**Polar metabolites in cecal contents of chow-fed 129S6/SvEvTac mice**

This sample is the cecal contents of 129S6/SvEvTac mice, a 129 substrain from a different vendor, fed standard chow and fasted for 2 hours before collection. Cecal contents hold a mixture of undigested diet, host secretions such as bile acids, and products of bacterial fermentation. Compounds were measured by HILIC LC-MS in negative ion mode, which favours organic acids, sugars, nucleotides and bile acids.

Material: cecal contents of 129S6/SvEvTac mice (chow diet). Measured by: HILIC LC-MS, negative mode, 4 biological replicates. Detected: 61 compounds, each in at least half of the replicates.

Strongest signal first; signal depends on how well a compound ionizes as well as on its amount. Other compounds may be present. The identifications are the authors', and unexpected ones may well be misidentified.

Compound,Detected in
Hypoxanthine,4/4
Chenodeoxycholic acid,4/4
Uracil,4/4
Hexose,4/4
Succinic acid,4/4
4-Pyridoxic acid,4/4
Inosine,4/4
Nicotinic acid,4/4
Fructose 6-phosphate,4/4
Xanthine,4/4
Uridine,4/4
Lactose,4/4
Pantothenic acid,4/4
Sorbitol,4/4
Taurocholic acid,4/4
Thymine,4/4
Lithocholic acid,4/4
Sucrose,4/4
Malic acid,4/4
Guanosine,4/4
3-Hydroxybenzoic acid,4/4
Cytidine,4/4
2-Hydroxyglutaric acid,4/4
Guanine,4/4
Glucuronic acid,4/4
Gentisic acid,4/4
4-Hydroxybenzaldehyde,4/4
Lactic acid,4/4
Adenine,4/4
Fumaric acid or Maleic acid,4/4
2-Oxoglutaric acid,3/4
Citric acid,4/4
Orotic acid,4/4
Cholic acid,4/4
Taurodeoxycholic acid or Taurochenodeoxycholic acid,4/4
Quinolinic acid,4/4
Glycerol 3-phosphate,4/4
dCMP,4/4
Oxalic acid,4/4
Uric acid,4/4
Erythrose 4-phosphate,3/4
Xanthurenic acid,4/4
3-Hydroxybutyric acid,4/4
4-Hydroxyphenylpyruvic acid,3/4
Pentose phosphate,3/4
CMP,4/4
Glycocholic acid,4/4
3-Methyladipic acid or Pimelic acid,4/4
2-Hydroxybutyric acid,4/4
AMP,4/4
Aminoadipic acid,4/4
Adipic acid,4/4
dTMP,4/4
Hydroxyphenylacetic acid,4/4
Isocitric acid,4/4
Cystathionine,4/4
ADP,4/4
FMN,3/4
Kynurenine,4/4
Propionic acid,4/4
NAD+,2/4

Hypoxanthine, chenodeoxycholic acid, uracil, hexose and succinic acid are the strongest signals; succinate is a common intermediate of bacterial fermentation. Dietary sugars such as lactose and sucrose also appear.